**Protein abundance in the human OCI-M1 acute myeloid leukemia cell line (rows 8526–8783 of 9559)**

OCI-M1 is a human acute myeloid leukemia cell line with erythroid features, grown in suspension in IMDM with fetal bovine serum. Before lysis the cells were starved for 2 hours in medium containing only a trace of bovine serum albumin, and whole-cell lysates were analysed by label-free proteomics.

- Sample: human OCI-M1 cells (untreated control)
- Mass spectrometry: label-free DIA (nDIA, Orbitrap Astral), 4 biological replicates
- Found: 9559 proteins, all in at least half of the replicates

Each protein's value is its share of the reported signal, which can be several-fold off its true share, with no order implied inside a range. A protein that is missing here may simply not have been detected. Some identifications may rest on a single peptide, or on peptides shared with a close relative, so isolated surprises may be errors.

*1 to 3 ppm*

- ABCB11
- ABCC10
- ABITRAM
- ACCS
- ADAMTS3
- ADCY7
- ADIPOR1
- AKR7A3
- ALAS2
- AMIGO2
- ANGPT1
- ANKS3
- ANTKMT
- AP1AR
- ATXN1L
- B9D1
- BCL2L11
- BCL9
- BGN
- CAV2
- CCDC28B
- CCDC34
- CCHCR1
- CCNB3
- CDCA7
- CDKN1C
- CEP164
- CEP295
- CFAP97
- CHIC2
- CHST4
- CPAP
- CRAMP1
- CRLS1
- CRY2
- CSF1
- CYP1A1
- CYP4V2
- DCAF12
- DCLRE1A
- DDIT3
- DEF8
- DISC1
- DNAJB9
- DPP10
- EAF2
- EEIG2
- EEPD1
- EGR1
- EIF2AK1
- EIF4EBP2
- ENKD1
- EYA1
- F2R
- FAM83A
- FANCE
- FANCM
- FASTK
- FBXL2
- FCGR2B
- FEM1A
- FGFR4
- FSBP
- GABPB2
- GALNT3
- GANC
- GKAP1
- GTDC1
- HACD1
- HAGHL
- HERPUD2
- HOMEZ
- ICA1
- IDS
- IFI27
- IFT88
- IKZF4
- IL4R
- ITPKB
- ITPRIPL1
- KAT2B
- KATNIP
- KCNK6
- KCNQ5
- KCTD13
- KCTD2
- KIAA0930
- KIF21B
- KLHDC10
- KLHL12
- KLHL40
- KLHL5
- KRT2
- LCOR
- LEPROT
- LIPT1
- LRRC28
- LYSET
- LYST
- MAML3
- MAP3K6
- MAP3K8
- METTL6
- MFAP3
- MFSD8
- MOSPD1
- MSH5
- MTMR8
- MTRFR
- MYT1
- N4BP2L2
- NFE2L1
- NLRC3
- NLRC5
- NOS1AP
- NPHP3
- NPRL2
- NXF2
- PABPC4L
- PAQR4
- PARD3B
- PDE3A
- PDIK1L
- PECR
- PIK3IP1
- PIP5K1B
- PIP5K1C
- PLCXD1
- PPP1R16B
- PRELID3B
- PRR5
- PTP4A3
- PTPRB
- PTTG1IP
- PXYLP1
- R3HDM2
- RAB40C
- RC3H2
- REX1BD
- RGS16
- RIMS2
- RIN3
- RNF10
- RNF11
- RNF146
- RNF168
- RNF187
- RTL10
- RUBCN
- SAP30L
- SARAF
- SDHAF1
- SEMA4D
- SENP5
- SETD5
- SEZ6L2
- SHB
- SHROOM1
- SIAH1
- SLC19A2
- SLC22A23
- SLC25A28
- SLC25A42
- SLC35F5
- SLC45A4
- SLC4A8
- SLC6A9
- SLC9B2
- SLCO4A1
- SLFN13
- SMIM15
- SNRNP35
- SOCS1
- SPON2
- SPRING1
- SPRTN
- STAR
- STK16
- STK32C
- STX2
- SUCO
- SWI5
- SYNGAP1
- TAB3
- TAF4B
- TBC1D29P
- TENT5C
- TESK2
- TESPA1
- TMEM120B
- TMEM141
- TMEM18
- TMEM208
- TMEM39A
- TMEM39B
- TNFRSF1A
- TNIP2
- TOB1
- TOB2
- TP53I11
- TPSB2/TPSAB1
- TRAF3IP1
- TRAF3IP2
- TRAK1
- TRIM37
- TRMT2B
- TROAP
- TSC22D2
- TTC8
- TTLL4
- TTYH2
- UBE2E3
- UHMK1
- ULK1
- UROC1
- USP35
- ZBED5
- ZBTB24
- ZBTB34
- ZBTB4
- ZBTB49
- ZFAND3
- ZFP62
- ZFP64
- ZFP82
- ZNF124
- ZNF142
- ZNF195
- ZNF197
- ZNF2
- ZNF202
- ZNF208
- ZNF274
- ZNF33B
- ZNF407
- ZNF507
- ZNF524
- ZNF525
- ZNF562
- ZNF569
- ZNF57
- ZNF595
- ZNF607
- ZNF627
- ZNF689
- ZNF70
- ZNF736
- ZNF747
- ZNF766
- ZNF771
- ZNF823
- ZNF827
- ZNF829
- ZNF865
- ZNF875
- ZNG1B
- ZSCAN25
- ZSWIM1